MICOS10 (MICOS complex subunit MIC10), Sus scrofa

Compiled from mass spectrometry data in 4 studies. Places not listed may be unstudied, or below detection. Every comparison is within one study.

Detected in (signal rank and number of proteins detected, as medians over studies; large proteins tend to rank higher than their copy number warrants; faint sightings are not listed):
* sperm: #620 of 1700 (1 study)
* liver: #1200 of 5600 (1 study)
* heart left ventricle: #1900 of 3500 (1 study)
* caudate nucleus: #3500 of 5100 (1 study)